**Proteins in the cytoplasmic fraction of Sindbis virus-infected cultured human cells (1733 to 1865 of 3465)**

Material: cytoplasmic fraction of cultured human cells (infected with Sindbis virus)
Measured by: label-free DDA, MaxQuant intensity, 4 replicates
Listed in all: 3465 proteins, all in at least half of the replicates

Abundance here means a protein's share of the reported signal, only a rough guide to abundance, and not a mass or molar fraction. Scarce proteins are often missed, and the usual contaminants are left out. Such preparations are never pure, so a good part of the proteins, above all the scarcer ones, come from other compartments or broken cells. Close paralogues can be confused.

{"Gene": "UBXN7", "Protein name": "UBX domain-containing protein 7", "Amount (ppm)": 39, "Seen in": "4/4"}
{"Gene": "KRT18", "Protein name": "Keratin, type I cytoskeletal 18", "Amount (ppm)": 39, "Seen in": "4/4"}
{"Gene": "SSR3", "Protein name": "Translocon-associated protein subunit gamma", "Amount (ppm)": 39, "Seen in": "4/4"}
{"Gene": "AARSD1", "Protein name": "Alanyl-tRNA editing protein Aarsd1", "Amount (ppm)": 39, "Seen in": "4/4"}
{"Gene": "SUPT4H1", "Protein name": "Transcription elongation factor SPT4", "Amount (ppm)": 39, "Seen in": "4/4"}
{"Gene": "PDCD2L", "Protein name": "Programmed cell death protein 2-like", "Amount (ppm)": 39, "Seen in": "4/4"}
{"Gene": "TBC1D4", "Protein name": "TBC1 domain family member 4", "Amount (ppm)": 39, "Seen in": "4/4"}
{"Gene": "AAGAB", "Protein name": "Alpha- and gamma-adaptin-binding protein p34", "Amount (ppm)": 39, "Seen in": "4/4"}
{"Gene": "EBNA1BP2", "Protein name": "Probable rRNA-processing protein EBP2", "Amount (ppm)": 39, "Seen in": "4/4"}
{"Gene": "MYO1B", "Protein name": "Unconventional myosin-Ib", "Amount (ppm)": 39, "Seen in": "4/4"}
{"Gene": "TMEM109", "Protein name": "Voltage-gated monoatomic cation channel TMEM109", "Amount (ppm)": 39, "Seen in": "4/4"}
{"Gene": "RAB11FIP1", "Protein name": "Rab11 family-interacting protein 1", "Amount (ppm)": 39, "Seen in": "4/4"}
{"Gene": "LAMTOR1", "Protein name": "Ragulator complex protein LAMTOR1", "Amount (ppm)": 39, "Seen in": "4/4"}
{"Gene": "RIOK1", "Protein name": "Serine/threonine-protein kinase RIO1", "Amount (ppm)": 39, "Seen in": "4/4"}
{"Gene": "BCAS2", "Protein name": "Pre-mRNA-splicing factor SPF27", "Amount (ppm)": 39, "Seen in": "4/4"}
{"Gene": "MED16", "Protein name": "Mediator of RNA polymerase II transcription subunit 16", "Amount (ppm)": 39, "Seen in": "4/4"}
{"Gene": "SRSF9", "Protein name": "Serine/arginine-rich splicing factor 9", "Amount (ppm)": 39, "Seen in": "4/4"}
{"Gene": "UBFD1", "Protein name": "Ubiquitin domain-containing protein UBFD1", "Amount (ppm)": 39, "Seen in": "4/4"}
{"Gene": "DUS3L", "Protein name": "tRNA-dihydrouridine(47) synthase [NAD(P)(+)]-like", "Amount (ppm)": 39, "Seen in": "4/4"}
{"Gene": "ARF5", "Protein name": "ADP-ribosylation factor 5", "Amount (ppm)": 39, "Seen in": "4/4"}
{"Gene": "PPP4R2", "Protein name": "Serine/threonine-protein phosphatase 4 regulatory subunit 2", "Amount (ppm)": 39, "Seen in": "4/4"}
{"Gene": "PPIE", "Protein name": "Peptidyl-prolyl cis-trans isomerase E", "Amount (ppm)": 39, "Seen in": "4/4"}
{"Gene": "TRNT1", "Protein name": "CCA tRNA nucleotidyltransferase 1, mitochondrial", "Amount (ppm)": 38, "Seen in": "4/4"}
{"Gene": "TSG101", "Protein name": "Tumor susceptibility gene 101 protein", "Amount (ppm)": 38, "Seen in": "4/4"}
{"Gene": "LSM12", "Protein name": "Protein LSM12", "Amount (ppm)": 38, "Seen in": "4/4"}
{"Gene": "PRKAA1", "Protein name": "5'-AMP-activated protein kinase catalytic subunit alpha-1", "Amount (ppm)": 38, "Seen in": "4/4"}
{"Gene": "GAA", "Protein name": "Lysosomal alpha-glucosidase", "Amount (ppm)": 38, "Seen in": "4/4"}
{"Gene": "HIBCH", "Protein name": "3-hydroxyisobutyryl-CoA hydrolase, mitochondrial", "Amount (ppm)": 38, "Seen in": "4/4"}
{"Gene": "NDUFA8", "Protein name": "NADH dehydrogenase [ubiquinone] 1 alpha subcomplex subunit 8", "Amount (ppm)": 38, "Seen in": "4/4"}
{"Gene": "CDK11B", "Protein name": "Cyclin-dependent kinase 11B", "Amount (ppm)": 38, "Seen in": "4/4"}
{"Gene": "DUSP3", "Protein name": "Dual specificity protein phosphatase 3", "Amount (ppm)": 38, "Seen in": "4/4"}
{"Gene": "OXSR1", "Protein name": "Serine/threonine-protein kinase OSR1", "Amount (ppm)": 38, "Seen in": "4/4"}
{"Gene": "RAB35", "Protein name": "Ras-related protein Rab-35", "Amount (ppm)": 38, "Seen in": "4/4"}
{"Gene": "PAIP1", "Protein name": "Polyadenylate-binding protein-interacting protein 1", "Amount (ppm)": 37, "Seen in": "4/4"}
{"Gene": "SMARCC1", "Protein name": "SWI/SNF complex subunit SMARCC1", "Amount (ppm)": 37, "Seen in": "4/4"}
{"Gene": "FIP1L1", "Protein name": "Pre-mRNA 3'-end-processing factor FIP1", "Amount (ppm)": 37, "Seen in": "4/4"}
{"Gene": "ZC3H4", "Protein name": "Zinc finger CCCH domain-containing protein 4", "Amount (ppm)": 37, "Seen in": "4/4"}
{"Gene": "CLPTM1L", "Protein name": "Lipid scramblase CLPTM1L", "Amount (ppm)": 37, "Seen in": "4/4"}
{"Gene": "RAE1", "Protein name": "mRNA export factor RAE1", "Amount (ppm)": 37, "Seen in": "4/4"}
{"Gene": "TBL1XR1", "Protein name": "F-box-like/WD repeat-containing protein TBL1XR1", "Amount (ppm)": 37, "Seen in": "4/4"}
{"Gene": "DHCR7", "Protein name": "7-dehydrocholesterol reductase", "Amount (ppm)": 37, "Seen in": "4/4"}
{"Gene": "IBA57", "Protein name": "Iron-sulfur cluster assembly factor IBA57, mitochondrial", "Amount (ppm)": 37, "Seen in": "4/4"}
{"Gene": "ASCC3", "Protein name": "Activating signal cointegrator 1 complex subunit 3", "Amount (ppm)": 37, "Seen in": "4/4"}
{"Gene": "COA3", "Protein name": "Cytochrome c oxidase assembly factor 3 homolog, mitochondrial", "Amount (ppm)": 37, "Seen in": "4/4"}
{"Gene": "UBR5", "Protein name": "E3 ubiquitin-protein ligase UBR5", "Amount (ppm)": 37, "Seen in": "4/4"}
{"Gene": "ZPR1", "Protein name": "Zinc finger protein ZPR1", "Amount (ppm)": 37, "Seen in": "4/4"}
{"Gene": "ATPAF1", "Protein name": "ATP synthase mitochondrial F1 complex assembly factor 1", "Amount (ppm)": 37, "Seen in": "4/4"}
{"Gene": "PRKAB1", "Protein name": "5'-AMP-activated protein kinase subunit beta-1", "Amount (ppm)": 37, "Seen in": "4/4"}
{"Gene": "PALS2", "Protein name": "Protein PALS2", "Amount (ppm)": 37, "Seen in": "4/4"}
{"Gene": "SMARCC2", "Protein name": "SWI/SNF complex subunit SMARCC2", "Amount (ppm)": 37, "Seen in": "4/4"}
{"Gene": "TUBGCP3", "Protein name": "Gamma-tubulin complex component 3", "Amount (ppm)": 37, "Seen in": "4/4"}
{"Gene": "ANKHD1", "Protein name": "Ankyrin repeat and KH domain-containing protein 1", "Amount (ppm)": 37, "Seen in": "4/4"}
{"Gene": "CHP1", "Protein name": "Calcineurin B homologous protein 1", "Amount (ppm)": 37, "Seen in": "4/4"}
{"Gene": "GPHN", "Protein name": "Gephyrin", "Amount (ppm)": 37, "Seen in": "4/4"}
{"Gene": "ACOT9", "Protein name": "Acyl-coenzyme A thioesterase 9, mitochondrial", "Amount (ppm)": 37, "Seen in": "4/4"}
{"Gene": "NCDN", "Protein name": "Neurochondrin", "Amount (ppm)": 37, "Seen in": "4/4"}
{"Gene": "RAB4A", "Protein name": "Ras-related protein Rab-4A", "Amount (ppm)": 37, "Seen in": "4/4"}
{"Gene": "COQ9", "Protein name": "Ubiquinone biosynthesis protein COQ9, mitochondrial", "Amount (ppm)": 37, "Seen in": "4/4"}
{"Gene": "TMEM256", "Protein name": "Transmembrane protein 256", "Amount (ppm)": 37, "Seen in": "4/4"}
{"Gene": "KIF4A", "Protein name": "Chromosome-associated kinesin KIF4A", "Amount (ppm)": 37, "Seen in": "4/4"}
{"Gene": "STRN3", "Protein name": "Striatin-3", "Amount (ppm)": 36, "Seen in": "4/4"}
{"Gene": "ABCB7", "Protein name": "Iron-sulfur clusters transporter ABCB7, mitochondrial", "Amount (ppm)": 36, "Seen in": "4/4"}
{"Gene": "GNPNAT1", "Protein name": "Glucosamine 6-phosphate N-acetyltransferase", "Amount (ppm)": 36, "Seen in": "4/4"}
{"Gene": "CCDC51", "Protein name": "Mitochondrial potassium channel", "Amount (ppm)": 36, "Seen in": "4/4"}
{"Gene": "NAPG", "Protein name": "Gamma-soluble NSF attachment protein", "Amount (ppm)": 36, "Seen in": "4/4"}
{"Gene": "INTS7", "Protein name": "Integrator complex subunit 7", "Amount (ppm)": 36, "Seen in": "4/4"}
{"Gene": "NOP58", "Protein name": "Nucleolar protein 58", "Amount (ppm)": 36, "Seen in": "4/4"}
{"Gene": "VPS28", "Protein name": "Vacuolar protein sorting-associated protein 28 homolog", "Amount (ppm)": 36, "Seen in": "4/4"}
{"Gene": "DHX29", "Protein name": "ATP-dependent RNA helicase DHX29", "Amount (ppm)": 36, "Seen in": "4/4"}
{"Gene": "COA6", "Protein name": "Cytochrome c oxidase assembly factor 6 homolog", "Amount (ppm)": 36, "Seen in": "4/4"}
{"Gene": "UBQLN2", "Protein name": "Ubiquilin-2", "Amount (ppm)": 36, "Seen in": "4/4"}
{"Gene": "NDUFA10", "Protein name": "NADH dehydrogenase [ubiquinone] 1 alpha subcomplex subunit 10, mitochondrial", "Amount (ppm)": 36, "Seen in": "4/4"}
{"Gene": "RNMT", "Protein name": "mRNA cap guanine-N(7) methyltransferase", "Amount (ppm)": 36, "Seen in": "4/4"}
{"Gene": "HACL1", "Protein name": "2-hydroxyacyl-CoA lyase 1", "Amount (ppm)": 36, "Seen in": "4/4"}
{"Gene": "GLMN", "Protein name": "Glomulin", "Amount (ppm)": 36, "Seen in": "4/4"}
{"Gene": "NIBAN2", "Protein name": "Protein Niban 2", "Amount (ppm)": 36, "Seen in": "4/4"}
{"Gene": "GATAD2B", "Protein name": "Transcriptional repressor p66-beta", "Amount (ppm)": 36, "Seen in": "4/4"}
{"Gene": "PBDC1", "Protein name": "Protein PBDC1", "Amount (ppm)": 36, "Seen in": "4/4"}
{"Gene": "TACO1", "Protein name": "Translational activator of cytochrome c oxidase 1", "Amount (ppm)": 36, "Seen in": "4/4"}
{"Gene": "PURA", "Protein name": "Transcriptional activator protein Pur-alpha", "Amount (ppm)": 36, "Seen in": "4/4"}
{"Gene": "NUP153", "Protein name": "Nuclear pore complex protein Nup153", "Amount (ppm)": 36, "Seen in": "4/4"}
{"Gene": "EMG1", "Protein name": "Ribosomal RNA small subunit methyltransferase NEP1", "Amount (ppm)": 36, "Seen in": "4/4"}
{"Gene": "PLEC", "Protein name": "Plectin", "Amount (ppm)": 36, "Seen in": "4/4"}
{"Gene": "GFM1", "Protein name": "Elongation factor G, mitochondrial", "Amount (ppm)": 36, "Seen in": "4/4"}
{"Gene": "COMMD8", "Protein name": "COMM domain-containing protein 8", "Amount (ppm)": 36, "Seen in": "4/4"}
{"Gene": "SQSTM1", "Protein name": "Sequestosome-1", "Amount (ppm)": 36, "Seen in": "4/4"}
{"Gene": "PM20D2", "Protein name": "Xaa-Arg dipeptidase", "Amount (ppm)": 36, "Seen in": "4/4"}
{"Gene": "GSK3A", "Protein name": "Glycogen synthase kinase-3 alpha", "Amount (ppm)": 35, "Seen in": "4/4"}
{"Gene": "SETD3", "Protein name": "Actin-histidine N-methyltransferase", "Amount (ppm)": 35, "Seen in": "4/4"}
{"Gene": "HNRNPLL", "Protein name": "Heterogeneous nuclear ribonucleoprotein L-like", "Amount (ppm)": 35, "Seen in": "4/4"}
{"Gene": "COX5B", "Protein name": "Cytochrome c oxidase subunit 5B, mitochondrial", "Amount (ppm)": 35, "Seen in": "4/4"}
{"Gene": "GSS", "Protein name": "Glutathione synthetase", "Amount (ppm)": 35, "Seen in": "4/4"}
{"Gene": "MRPL48", "Protein name": "Large ribosomal subunit protein mL48", "Amount (ppm)": 35, "Seen in": "4/4"}
{"Gene": "QNG1", "Protein name": "Queuosine 5'-phosphate N-glycosylase/hydrolase", "Amount (ppm)": 35, "Seen in": "4/4"}
{"Gene": "PSME2", "Protein name": "Proteasome activator complex subunit 2", "Amount (ppm)": 35, "Seen in": "4/4"}
{"Gene": "AK6", "Protein name": "Adenylate kinase isoenzyme 6", "Amount (ppm)": 35, "Seen in": "4/4"}
{"Gene": "PPP3CA/PPP3CB", "Protein name": "Protein phosphatase 3 catalytic subunit alpha", "Amount (ppm)": 35, "Seen in": "4/4"}
{"Gene": "TARS2", "Protein name": "Threonine--tRNA ligase, mitochondrial", "Amount (ppm)": 35, "Seen in": "4/4"}
{"Gene": "CNOT9", "Protein name": "CCR4-NOT transcription complex subunit 9", "Amount (ppm)": 35, "Seen in": "4/4"}
{"Gene": "RIMOC1", "Protein name": "RAB7A-interacting MON1-CCZ1 complex subunit 1", "Amount (ppm)": 35, "Seen in": "3/4"}
{"Gene": "ARL6IP5", "Protein name": "PRA1 family protein 3", "Amount (ppm)": 35, "Seen in": "4/4"}
{"Gene": "SLC38A2", "Protein name": "Sodium-coupled neutral amino acid symporter 2", "Amount (ppm)": 35, "Seen in": "4/4"}
{"Gene": "SNRPG/SNRPGP15", "Protein name": "Small nuclear ribonucleoprotein G", "Amount (ppm)": 35, "Seen in": "4/4"}
{"Gene": "CMBL", "Protein name": "Carboxymethylenebutenolidase homolog", "Amount (ppm)": 35, "Seen in": "4/4"}
{"Gene": "EMC3", "Protein name": "ER membrane protein complex subunit 3", "Amount (ppm)": 34, "Seen in": "4/4"}
{"Gene": "TOP2A", "Protein name": "DNA topoisomerase 2-alpha", "Amount (ppm)": 34, "Seen in": "4/4"}
{"Gene": "UCK2", "Protein name": "Uridine-cytidine kinase 2", "Amount (ppm)": 34, "Seen in": "4/4"}
{"Gene": "SDCBP", "Protein name": "Syntenin-1", "Amount (ppm)": 34, "Seen in": "4/4"}
{"Gene": "GCLC", "Protein name": "Glutamate--cysteine ligase catalytic subunit", "Amount (ppm)": 34, "Seen in": "4/4"}
{"Gene": "SMARCA4", "Protein name": "SWI/SNF-related matrix-associated actin-dependent regulator of chromatin subfamily A member 4", "Amount (ppm)": 34, "Seen in": "4/4"}
{"Gene": "UBA5", "Protein name": "Ubiquitin-like modifier-activating enzyme 5", "Amount (ppm)": 34, "Seen in": "4/4"}
{"Gene": "PRC1", "Protein name": "Protein regulator of cytokinesis 1", "Amount (ppm)": 34, "Seen in": "4/4"}
{"Gene": "STK4", "Protein name": "Serine/threonine-protein kinase 4", "Amount (ppm)": 34, "Seen in": "4/4"}
{"Gene": "LARS2", "Protein name": "Leucine--tRNA ligase, mitochondrial", "Amount (ppm)": 34, "Seen in": "4/4"}
{"Gene": "COQ8A", "Protein name": "Atypical kinase COQ8A, mitochondrial", "Amount (ppm)": 34, "Seen in": "4/4"}
{"Gene": "RAB1A", "Protein name": "Ras-related protein Rab-1A", "Amount (ppm)": 34, "Seen in": "4/4"}
{"Gene": "MSI2", "Protein name": "RNA-binding protein Musashi homolog 2", "Amount (ppm)": 34, "Seen in": "4/4"}
{"Gene": "YME1L1", "Protein name": "ATP-dependent zinc metalloprotease YME1L1", "Amount (ppm)": 34, "Seen in": "4/4"}
{"Gene": "ANXA4", "Protein name": "Annexin A4", "Amount (ppm)": 34, "Seen in": "4/4"}
{"Gene": "TOR1AIP2", "Protein name": "Torsin-1A-interacting protein 2", "Amount (ppm)": 33, "Seen in": "4/4"}
{"Gene": "MRPL2", "Protein name": "Large ribosomal subunit protein uL2m", "Amount (ppm)": 33, "Seen in": "4/4"}
{"Gene": "M6PR", "Protein name": "Cation-dependent mannose-6-phosphate receptor", "Amount (ppm)": 33, "Seen in": "4/4"}
{"Gene": "DCUN1D5", "Protein name": "DCN1-like protein 5", "Amount (ppm)": 33, "Seen in": "4/4"}
{"Gene": "FLII", "Protein name": "Protein flightless-1 homolog", "Amount (ppm)": 33, "Seen in": "4/4"}
{"Gene": "LTV1", "Protein name": "Protein LTV1 homolog", "Amount (ppm)": 33, "Seen in": "4/4"}
{"Gene": "BROX", "Protein name": "BRO1 domain-containing protein BROX", "Amount (ppm)": 33, "Seen in": "4/4"}
{"Gene": "NUCB2", "Protein name": "Nucleobindin-2", "Amount (ppm)": 33, "Seen in": "4/4"}
{"Gene": "MRPL3", "Protein name": "Large ribosomal subunit protein uL3m", "Amount (ppm)": 33, "Seen in": "4/4"}
{"Gene": "ADD1", "Protein name": "Alpha-adducin", "Amount (ppm)": 33, "Seen in": "4/4"}
{"Gene": "DDX23", "Protein name": "Probable ATP-dependent RNA helicase DDX23", "Amount (ppm)": 33, "Seen in": "4/4"}
{"Gene": "ESYT2", "Protein name": "Extended synaptotagmin-2", "Amount (ppm)": 33, "Seen in": "4/4"}
{"Gene": "USP15", "Protein name": "Ubiquitin carboxyl-terminal hydrolase 15", "Amount (ppm)": 33, "Seen in": "4/4"}
{"Gene": "NOLC1", "Protein name": "Nucleolar and coiled-body phosphoprotein 1", "Amount (ppm)": 33, "Seen in": "4/4"}